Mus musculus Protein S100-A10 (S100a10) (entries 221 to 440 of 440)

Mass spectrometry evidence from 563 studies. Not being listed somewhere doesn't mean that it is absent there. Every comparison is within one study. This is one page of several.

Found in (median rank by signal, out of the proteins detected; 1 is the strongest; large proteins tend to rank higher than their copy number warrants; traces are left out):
  Paneth cells (Mus musculus with Salmonella enterica); rank 2000 of 4600 (1 study)
  extensor digitorum longus muscle; rank 1700 of 3400 (2 studies, 1000 to 2400)
  BMA3.1A7 cells; rank 2200 of 5500 (1 study)
  mast cells; rank 2400 of 6600 (1 study)
  forebrain; rank 2600 of 7600 (1 study)
  liver; rank 2200 of 5400 (52 studies, middle half 1700 to 2900)
  cortical cultures; rank 2000 of 4200 (1 study)
  alveolar type 2 cells; rank 1900 of 3700 (1 study)
  hepatocytes; rank 2600 of 6600 (3 studies, 2300 to 4700)
  lens; rank 1800 of 3200 (1 study)
  T-cell blasts; rank 2100 of 4100 (1 study)
  microglia; rank 2600 of 6100 (4 studies, 1100 to 3800)
  MutuDC cells; rank 2500 of 5200 (1 study)
  CD4+ T cells; rank 3000 of 7100 (7 studies, 260 to 4800)
  cerebral cortex; rank 3000 of 6900 (6 studies, 1300 to 5500)
  spinal cord neural stem cells; rank 2700 of 5400 (1 study)
  cortical cultures (Mus musculus with Human alphaherpesvirus 1); rank 2400 of 4100 (1 study)
  liver endothelial cells; rank 2400 of 4100 (1 study)
  peritoneal mast cells; rank 2600 of 4700 (1 study)
  B cells; rank 2300 of 3400 (1 study)
  ML-1 cells; rank 3300 of 7000 (1 study)
  brain; rank 3300 of 6900 (11 studies, middle half 2700 to 4600)
  gastruloids; rank 3000 of 5500 (1 study)
  mesangial cells; rank 2400 of 3500 (1 study)
  liver sinusoidal endothelial cells; rank 3400 of 6500 (1 study)
  lymph node T cells; rank 3500 of 7000 (1 study)
  spinal cord; rank 3200 of 5400 (2 studies, 1500 to 4800)
  N9 microglia; rank 3500 of 6300 (1 study)
  hippocampus; rank 3700 of 6700 (4 studies, 2500 to 4200)
  B16 cells; rank 3400 of 5600 (1 study)
  J774A.1 cells; rank 3600 of 5900 (1 study)
  pluripotent stem cells; rank 3900 of 7000 (1 study)
  prefrontal cortex; rank 4100 of 6200 (1 study)
  somites; rank 4600 of 7500 (1 study)
  posterior presomitic mesoderm; rank 4800 of 7400 (1 study)
  anterior presomitic mesoderm; rank 4900 of 7500 (1 study)
  neural stem cells; rank 4500 of 6500 (2 studies, 2800 to 6300)
  embryo head; rank 4900 of 7400 (1 study)
  MIN6 cells; rank 5300 of 8300 (1 study)
  retina; rank 5100 of 7700 (1 study)

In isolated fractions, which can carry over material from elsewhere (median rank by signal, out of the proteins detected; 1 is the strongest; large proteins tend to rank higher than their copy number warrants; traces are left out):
  E0771 LM2 cells, plasma membrane; rank 32 of 3300 (1 study)
  brain endothelial cells, extracellular vesicles; rank 58 of 4900 (1 study)
  adipocytes, extracellular vesicles; rank 47 of 1800 (1 study)
  bone marrow, membranes; rank 110 of 8500 (1 study)
  lung, nuclear extract; rank 110 of 7400 (1 study)
  gonadal white adipocytes, culture medium; rank 100 of 6900 (1 study)
  lung, extracellular vesicles; rank 77 of 2600 (1 study)
  GT1-7 cells, light organelle pellet; rank 110 of 3500 (1 study)
  bone marrow, cytoplasm; rank 180 of 7300 (1 study)
  3T3-J2 fibroblasts, culture medium; rank 99 of 1100 (1 study)
  brain microvessels, microvascular fragments; rank 300 of 9100 (1 study)
  MC3T3-E1 cells, matrix vesicles; rank 130 of 1600 (1 study)
  C2C12 cells, cytoplasm; rank 280 of 6900 (1 study)
  keratinocytes, culture medium; rank 62 of 330 (1 study)
  4T1 cells, small extracellular vesicles; rank 200 of 3300 (2 studies, 140 to 250)
  embryonic fibroblasts, culture medium; rank 100 of 820 (1 study)
  4T1 cells, extracellular vesicles; rank 120 of 1100 (1 study)
  dental epithelium, nucleus; rank 180 of 2000 (1 study)
  GT1-7 cells, mitochondria; rank 240 of 3400 (1 study)
  tail tendon, soluble fraction; rank 220 of 2600 (1 study)
  sciatic nerve, myelin; rank 150 of 1000 (1 study)
  small intestinal epithelial cells, membranes; rank 380 of 6400 (1 study)
  small intestinal epithelial cells, cytosol; rank 340 of 4900 (1 study)
  9091 pancreatic cancer cells, culture medium; rank 270 of 2700 (1 study)
  HCA1 hepatocellular carcinoma cells, extracellular vesicles; rank 130 of 560 (1 study)
  cultured cancer cell lines, extracellular vesicles; rank 210 of 1400 (1 study)
  kidney, nuclear extract; rank 490 of 7200 (1 study)
  mesothelial cells, membranes; rank 470 of 6000 (1 study)
  4T1 cells, microvesicles; rank 130 of 460 (1 study)
  hepatic stellate cells, cytosol; rank 350 of 3100 (1 study)
  cytotoxic T cells, extracellular vesicles; rank 270 of 1500 (1 study)
  J774 macrophages, light membranes; rank 440 of 3100 (1 study)
  embryonic fibroblasts, membranes; rank 510 of 3700 (1 study)
  RAW264.7 cells, extracellular vesicles; rank 260 of 930 (1 study)
  bone marrow-derived macrophages, phagosomes; rank 390 of 2100 (1 study)
  iKras PDAC cells, OOPS organic phase; rank 450 of 2600 (1 study)
  pancreatic cancer cells, culture medium; rank 480 of 2800 (1 study)
  T-cell blasts, exosomes; rank 520 of 3100 (1 study)
  MC38 cells, culture medium; rank 420 of 1800 (1 study)
  liver, extracellular matrix; rank 570 of 2800 (1 study)
  hepatic stellate cells, membranes; rank 690 of 3900 (1 study)
  heart, membranes; rank 680 of 3800 (2 studies, 370 to 1000)
  brain endothelial cells, culture medium; rank 520 of 2000 (1 study)
  mesothelial cells, cytosol; rank 610 of 2600 (1 study)
  dermal microvascular endothelial cells, extracellular vesicles; rank 710 of 3300 (1 study)
  RAW264.7 cells, phagosomes; rank 700 of 2800 (1 study)
  astrocytes, culture medium; rank 820 of 3400 (1 study)
  MH-S cells, extracellular vesicles; rank 1100 of 4300 (1 study)
  liver, membranes; rank 1000 of 3500 (1 study)
  liver, nuclear extract; rank 1800 of 6500 (1 study)

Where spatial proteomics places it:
  cytosol; RAW264.7 cells

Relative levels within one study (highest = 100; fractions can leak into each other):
  right atrium 100, left atrium 75, right ventricle 59, left ventricle 45
  glomerular endothelial cells 100, podocytes 63, mesangial cells 24
  lung 100, telencephalon 45, heart 43, kidney 42, down to skeletal muscle 26
  lung 100, thymus 5, spleen 3, kidney 1
  BV-2 cells 100, microglia 3, cultured microglia 1
  kidney 100, liver 44, brain 28
  gonadal adipose tissue 100, subcutaneous white adipose tissue 97, small intestine 60, large intestine 35, down to brain 1
  sciatic nerve 100, dorsal root ganglion 34, paw skin 34, dorsal spinal cord 6
  fractions of 4T1 cells: 2800 g pellet 100, large extracellular vesicles 98, blebbisomes 25, small extracellular vesicles 21, down to motile vesicles 12

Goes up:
  splenic follicular B cells from mice, sorted and activated in culture with anti-IgM and IL-4 for 24 h; Myc knockout vs control: 2.4x (n=3)
  B cells purified from lymph nodes of adult C57BL/6 mice; anti-IgM (40 h) vs naive: 2.6x (n=3)
  B cells purified from lymph nodes of adult C57BL/6 mice; anti-IgM + anti-CD40 (40 h) vs naive: 3.3x (n=3)
  B cells purified from lymph nodes of adult C57BL/6 mice; anti-IgM + anti-CD40 + IL-4 (40 h) vs naive: 3.2x (n=3)
  B cells purified from lymph nodes of adult C57BL/6 mice; anti-IgM + IL-4 (40 h) vs naive: 2.5x (n=3)
  FACS-sorted blood progenitor cells from mice; GATA-2 -77 enhancer mutant vs wild type: 1.6x (n=3)
  brown adipose tissue of adult male C57BL/6J mice; diet-induced obesity (high-fat diet) vs normal chow control: 1.8x (n=6)
  brown adipose tissue of mice; Emc3 knockout vs floxed control: 1.7x (n=3)
  mouse CD8 T cells activated and expanded in culture for 8 days; Dot1l knockout vs wild type: 2.3x (n=4)
  mouse CD8 T cells activated and expanded in culture for 8 days; SGC-0946 vs DMSO: 1.9x (n=4)
  cerebral cortex of 6-week-old male mice; 7-nitroindazole vs untreated, in Cntnap2 knockout: 1.5x (n=4)
  mouse embryonic fibroblasts and early iPSC colonies during reprogramming with Yamanaka factors; CYLD-deficient vs wild-type, day 3 of reprogramming: 1.9x (n=3)
  immortalized mouse embryonic fibroblasts; Clpp knockout plus Lonp1 knockdown vs control: 1.6x (n=3)
  mouse E14Tg2a embryonic stem cells; serum/LIF steady state vs 2iL ground state: 19x (n=3)
  mouse E14Tg2a embryonic stem cells; epiblast-like stem cells (72 h) vs 2iL ground state: 2.9x (n=3)
  mouse E14Tg2a embryonic stem cells; 2iL to serum/LIF for 1 day vs 2iL: 23x (n=3)
  mouse E14Tg2a embryonic stem cells; 2iL to serum/LIF for 3 days vs 2iL: 2.4x (n=3)
  mouse E14Tg2a embryonic stem cells; 2iL to serum/LIF for 7 days vs 2iL: 8.9x (n=3)
  heart tissue of mice; heterozygous Chchd10 mutant knock-in vs wild type: 1.6x (n=4)
  hearts of mice; AAV wild-type Rbm20 vs PBS, in wild-type mice: 2.1x (n=4)
  hearts of mice; Rbm20-R636Q homozygous (DCM) vs wild type, both given PBS: 1.3x (n=4)
  small intestinal organoids from VillinCreER T2 Cdk8 flox/flox Cdk19 knockout mice; 4-OHT-induced Cdk8 deletion (Cdk8/19 knockout) vs ethanol vehicle: 1.9x (n=3)
  kidney of adult mice; unilateral ureteral obstruction vs sham operation: 5.7x (n=5)
  kidney of male mice; ischemia-reperfusion injury vs sham, both on control diet: 1.5x (n=3)
  left ventricle of adult mice; high-fat diet, L-NAME and chronic hypoxia vs standard chow diet: 1.5x (n=5)
  left ventricle of adult mice; chronic hypoxia added to high-fat diet and L-NAME vs high-fat diet and L-NAME alone: 1.6x (n=5)
  whole lenses of postnatal day 1 C57BL/6J mice; K6W-Ub transgenic vs wild type, at postnatal day 1: 3.9x (n=3)
  whole lenses of postnatal day 30 C57BL/6J mice vs whole lenses of postnatal day 1 C57BL/6J mice; postnatal day 30 vs postnatal day 1, wild type: 3.6x (n=3)
  liver of male C57BL/6 mice; CCl4 vs olive oil control: 2.1x (n=3)
  livers of adult female mice after 24 h fasting; hepatocyte Tsc1 knockout vs wild type: 1.4x (n=4)
  livers of adult female mice after 24 h fasting; hepatocyte Tsc1 knockout with RagA GTP vs wild type: 1.9x (n=4)
  liver of mice; advanced NASH (fibrotic) vs normal: 3.2x (n=8)
  liver of Ldlr-deficient mice; high-fat diet vs regular chow diet, 6 months: 2.7x (n=6)
  cytoplasmic fraction of livers from 3-month-old C57BL/6 mice; hepatocyte-specific Atg7 knockout vs control: 3.1x
  cytoplasmic fraction of livers from 3-month-old C57BL/6 mice; hepatocyte Atg7 knockout with p62 S351A vs control: 2.4x
  liver of mice; with gut microbiota vs germ-free, both fed borage oil diet: 1.8x (n=5)
  liver of adult male mice; fast food-mimicking diet vs low-fat diet, both at 22 °C for 24 weeks: 1.8x (n=6)
  liver of mice; high-fat diet vs normal chow diet: 2.3x (n=8)
  quiescent primary lung fibroblasts from mice, grown to confluence in culture; 32 °C vs 37 °C, both in 350 mOsm/l medium: 1.3x (n=2)
  mouse embryonic fibroblast (MEF) cells; osmotic stress (sucrose 450 mosm/L, 24 h) vs control medium, both mock transfected: 2.4x (n=5)
  NIH3T3 mouse fibroblast stable clones expressing human Erk1; Erk1 R84H vs wild-type Erk1, day 3: 1.7x (n=3)
  proximal colon of mice; treated vs untreated: 1.6x (n=8)
  phagosomes isolated from RAW264.7 mouse macrophages; IFN-γ activation vs resting: 3.4x (n=3)
  microvesicles isolated from culture medium of mouse RAW 264.7 macrophages; Mycobacterium abscessus infection vs uninfected: 1.7x (n=3)
  right ventricle of adult mice; chronic hypoxia added to high-fat diet and L-NAME vs high-fat diet and L-NAME alone: 1.8x (n=5)
  sorted male germ cells from mouse testis; round spermatids vs late diplotene spermatocytes: quantified only in Round spermatids (n=3)
  sciatic nerve of C57BL/6J mice; 14-week-old vs 4-week-old females: 1.6x (n=3)
  laser-microdissected type I fibers of soleus and tibialis anterior muscle from mice; homozygous R349P desmin knock-in vs wild type, type I fibers: quantified only in HOM type I (n=3)
  back skin of adult mice; anti-IL-17RA antibody vs vehicle gel, both with imiquimod: 1.8x (n=6)
  spleen of C57BL/6J mice; 4 weeks vs 1 week of age: 1.9x (n=10)
  flow-sorted splenic CD4+ T cells from Plasmodium chabaudi-infected mice at day 6 of infection; activated (CD11a-positive) vs control (CD11a-negative) CD4+ T cells, in wild-type mice: 6.8x (n=3)
  flow-sorted splenic CD4+ T cells from Plasmodium chabaudi-infected mice at day 6 of infection; activated (CD11a-positive) vs control (CD11a-negative) CD4+ T cells, in P2rx7 knockout mice: 6.9x (n=3)
  superior mesenteric artery of 14-week-old mice; smooth muscle-specific LRP1 knockout vs wild type: 14x (n=4)
  testis of 11-month-old male mice; human aromatase overexpression (AROM+) vs wild type: 2.9x (n=3)
  testis of six-week-old male C57 mice; NHWD870 (4 mg/kg, 3 weeks) vs untreated: 1.7x (n=3)

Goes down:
  conditioned medium of lethally irradiated mouse 3T3-J2 fibroblast feeder cells; low-quality vs standard-quality feeder layer, medium at 6 h: 1.5x (n=3)
  secreted proteins in concentrated culture supernatant of mouse 9091 pancreatic cancer cells; trametinib plus nintedanib (3 days) vs untreated: 2.6x (n=3)
  primary B cells from mouse lymph nodes; activated vs naive: quantified only in Naive (n=3)
  CD19+ B cells sorted from lymph nodes of adult C57BL/6 mice; LPS and IL-4 (24 h) vs naive: quantified only in naive (n=3)
  splenic CD23+ B cells from mice, purified and stimulated in vitro; TLR9 ligand added vs none, in wild-type B cells stimulated with anti-IgM and anti-CD40: 1.5x (n=4)
  splenic CD23+ B cells from mice, purified and stimulated in vitro; TLR9 ligand added vs none, in Rock1 knockout B cells stimulated with anti-IgM and anti-CD40: 1.5x (n=4)
  single pre-implantation mouse embryos; mTOR inhibitor (5 days) vs normal E4.5: 1.9x (n=4)
  bone marrow-derived macrophages from C57BL/6 mice differentiated in culture with M-CSF; PGN4.9 nanoadjuvant vs no nanoadjuvant, in IL-4-polarised macrophages: 2.5x (n=3)
  primary CD4+ T cells from mice transduced with an empty vector; CD3/CD28 activation for 24 h vs non-stimulated, empty vector: 1.9x (n=4)
  CD8+ T cells from mouse spleen expanded ex vivo; CpG ODN 1668 vs vehicle control: 1.5x (n=5)
  activated CD8+ T cells from mice; NAE1 knockout vs wild type: quantified only in Wild type (n=4)
  decellularized extracellular matrix of colon from mice; DSS colitis day 10 vs healthy: 2x (n=5)
  decellularized extracellular matrix of colon from mice; DSS colitis day 38 vs healthy: 2.5x (n=5)
  decellularized extracellular matrix of colon from mice; DSS colitis day 80 vs healthy: 2.1x (n=5)
  EpCAM+ colonic epithelial cells sorted from distal colon of C57BL/6 mice; wild-type C. rodentium-attached cells (6 dpi) vs uninfected: 1.7x (n=3)
  EpCAM+ colonic epithelial cells sorted from distal colon of C57BL/6 mice; CRM12 C. rodentium-attached cells (6 dpi) vs uninfected: 1.8x (n=3)
  cultured mouse cells with mutant ZNG1 vs cultured mouse cells with wild-type ZNG1; ZNG1 mutant vs wild type, both with Beng50: 3x (n=4)
  mouse embryonic fibroblasts and early iPSC colonies during reprogramming with Yamanaka factors; day 3 vs day 0 of reprogramming, CYLD-deficient: 1.5x (n=3)
  epididymal visceral white adipose tissue of mice; 4 weeks high-fat diet then 4 weeks chow vs 8 weeks regular chow: 1.6x (n=5)
  cranial motor neurons induced from mouse embryonic stem cells; cyclopiazonic acid (36 h) vs untreated: 1.5x (n=2)
  mouse embryonic stem cell-derived gastruloids; 72 h vs 0 h: quantified only in 0 h (n=3)
  mouse embryonic stem cell-derived gastruloids; 96 h vs 0 h: quantified only in 0 h (n=3)
  mouse embryonic stem cell-derived gastruloids; 120 h vs 0 h: quantified only in 0 h (n=3)
  immortalized adult-derived mouse microglial (IMG) cells; Kdm5b knockout pool vs wild type, both with 50 mM ethanol for 24 h: 4.1x (n=3)
  immortalized adult-derived mouse microglial (IMG) cells; Kdm5b knockout pool vs wild type, both with LPS for 24 h: 2.3x (n=3)
  immortalized mouse macrophages (wild type); LPS (6 h) vs untreated: 2.2x (n=3)
  immortalized mouse macrophages (wild type); LPS (24 h) vs untreated: 2.3x (n=3)
  immortalized mouse macrophages with CRISPR MARCKS knockout; LPS (24 h) vs untreated, in MARCKS knockout cells: 1.7x (n=3)
  Slc33a1 knockout KPK mouse lung cancer cells; Slc33a1 knockout with empty vector vs Slc33a1 cDNA add-back: 1.3x (n=3)
  liver of male C57BL/6 mice; NPLC0393 vs no NPLC0393, both with CCl4: 1.6x (n=3)
  cytoplasmic fraction of livers from 3-month-old C57BL/6 mice; p62 T352A knock-in vs p62 wild type, both with hepatocyte Atg7 knockout: 2.4x
  lung tissue of mice; bleomycin vs saline, in Vcan heterozygous mice: 2.4x (n=3)
  allograft tumors of mouse melanoma cells grown in C57BL/6 mice; Ndufs4 knockout vs non-targeting control: 1.7x (n=4)
  mouse MH22a hepatoma cells; tirapazamine-resistant subline (kept in 5 µM tirapazamine) vs parental line: 1.6x (n=3)
  purified monocytic myeloid-derived suppressor cells differentiated ex vivo from bone marrow of C57BL/6 mice vs ex vivo differentiated bone marrow-derived myeloid cells of C57BL/6 mice cultured in B16F0-MCSF conditioned medium; monocytic MDSC vs TAM: 7.1x (n=3)
  mouse NIH/3T3 fibroblasts; cycloheximide vs control: 2.5x (n=4)
  tears of adult female mice; corneal abrasion (18 h) vs basal, in Pax6+/+ mice: 2.1x (n=5)
  tears of adult male mice; corneal abrasion (18 h) vs basal, in Pax6+/- mutant mice: 1.8x (n=5)

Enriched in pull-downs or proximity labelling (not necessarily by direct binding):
  streptavidin pull-downs of biotin-tetrazine clicked proteins from mouse DC2.4 dendritic cells; 10 µM sterculic acid vs vehicle, no LPS: 3.1x (n=3)
  streptavidin pull-downs of biotin-tetrazine clicked proteins from mouse DC2.4 dendritic cells; 10 µM sterculic acid vs vehicle, both after 100 ng/mL LPS for 24 h: 3.2x (n=3)
  immunoprecipitates from lysed sciatic dorsal root ganglia of adult mice; AMPK-alpha pull-down vs normal IgG pull-down, after sciatic nerve axotomy: 6.6x (n=2)
  streptavidin pull-downs of APEX2-biotinylated proteins from the striatum of adult mice with Anxa1-Cre-targeted dopamine axons; Anxa1-Cre APEX2 pull-down vs Cre-negative control, Lrrk2 G2019S vehicle: quantified only in G2019S vehicle (n=3)

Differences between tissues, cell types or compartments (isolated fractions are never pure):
  Mus musculus 4T1 cells; big EVs vs small EVs: 2.5x lower (n=3)
  extracellular vesicles from mouse 4T1 breast cancer cells; MoVes vs small EVs: 1.6x lower (n=3)
  extracellular vesicles from mouse 4T1 breast cancer cells; MoVes vs large EVs: 9.2x lower (n=3)
  Mus musculus; brain capillary fraction vs whole brain lysate: 6.6x higher (n=4)
  Mus musculus; isolated brain endothelial cells vs full brain tissue: 2.4x higher (n=4)
  Mus musculus; dorsal spinal cord vs dorsal root ganglia: 5.7x lower (n=6)
  Mus musculus; heart vs skeletal muscle: 1.4x higher (n=4)
  Mus musculus; villi vs crypts, both pair-fed: 2.6x higher (n=7)
  Mus musculus; kidney vs brain: 3.5x higher (n=2)
  Mus musculus nuclear extract; kidney vs liver, ZT4: 6.2x higher (n=3)
  Mus musculus nuclear extract; kidney vs liver, ZT7: 5.5x higher (n=3)
  Mus musculus; Lgr5-high cells vs Lgr5-low cells: 3.7x lower (n=12)
  Mus musculus; liver vs brain: 1.5x higher (n=2)
  Mus musculus; lung vs kidney: 74x higher (n=3)
  Mus musculus membranes; lung vs liver: 10x higher (n=3)
  Mus musculus nuclear extract; lung vs liver, ZT7: 35x higher (n=3)
  Mus musculus nuclear extract; lung vs liver, ZT10: 23x higher (n=3)
  Mus musculus; mesangial cells vs endothelial cells: 4.2x lower (n=5)
  Mus musculus; sorted mast cells vs total peritoneal exudate cells: 6.8x lower (n=6)
  heart tissue of mice; right atrium vs right ventricle: 1.7x higher (n=3)
  Mus musculus T-cell blasts; exosomes vs parental cell lysate: 32x higher (n=3)
  Mus musculus T-cell blasts; TIS vs parental cell lysate: 11x higher (n=3)
  Mus musculus T-cell blasts; exosomes vs parental cell lysate: 10x higher (n=3)